Rattus norvegicus Lias Lipoyl synthase, mitochondrial [Q5XIH4]

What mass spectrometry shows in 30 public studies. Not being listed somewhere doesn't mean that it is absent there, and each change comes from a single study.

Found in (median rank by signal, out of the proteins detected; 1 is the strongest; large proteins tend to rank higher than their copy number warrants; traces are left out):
• spinal cord [rank 1400 of 5500 (2 studies, 1100 to 1700)]
• liver [rank 1600 of 4300 (4 studies, 160 to 3500)]
• heart [rank 1600 of 4400 (7 studies, 740 to 2600)]
• left ventricle [rank 1800 of 5400 (1 study)]
• right ventricle [rank 1800 of 5300 (1 study)]
• kidney tubules [rank 2100 of 5900 (1 study)]
• heart left ventricle [rank 1600 of 3300 (4 studies, 1600 to 1700)]
• right atrium [rank 2400 of 5700 (1 study)]
• left atrium [rank 2600 of 5600 (1 study)]
• glomerulus [rank 2700 of 6200 (1 study)]
• kidney [rank 3400 of 7600 (2 studies, 3200 to 3700)]
• cardiomyocytes [rank 3200 of 5500 (1 study)]
• atrial cardiomyocytes [rank 2900 of 4400 (1 study)]
• nucleus accumbens [rank 3400 of 5900 (2 studies, 3100 to 3700)]
• frontal cortex [rank 4300 of 6700 (1 study)]
• hippocampus [rank 4700 of 8000 (3 studies, 3000 to 5200)]
• INS-1E cells [rank 6300 of 10000 (1 study)]

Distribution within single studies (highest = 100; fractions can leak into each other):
• right ventricle 100, left ventricle 96, right atrium 56, left atrium 47

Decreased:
• thapsigargin 200 nM (24 h) vs untreated [rat INS-1E insulinoma cells]: 1.5x (n=2)
• Tbx18 transduction vs GFP transduction [neonatal rat ventricular myocytes in culture]: 1.3x (n=5)

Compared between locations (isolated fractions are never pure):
• membrane fraction vs total lysate [Rattus norvegicus INS-1E cells]: 2.3x higher (n=3)
• left atrium vs left ventricle [heart tissue of rats]: 2.1x lower (n=3)
• right atrium vs right ventricle [heart tissue of rats]: 1.8x lower (n=3)